RPS6 Small ribosomal subunit protein eS6, Oryctolagus cuniculus [G1TM55]

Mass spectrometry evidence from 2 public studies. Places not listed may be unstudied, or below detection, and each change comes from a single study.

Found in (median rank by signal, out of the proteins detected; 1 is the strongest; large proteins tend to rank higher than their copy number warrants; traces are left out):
- liver (Oryctolagus cuniculus with Rabbit haemorrhagic disease virus) — rank 130 of 1200 (1 study)
- liver — rank 130 of 1100 (1 study)
- heart left ventricle — rank 730 of 4300 (1 study)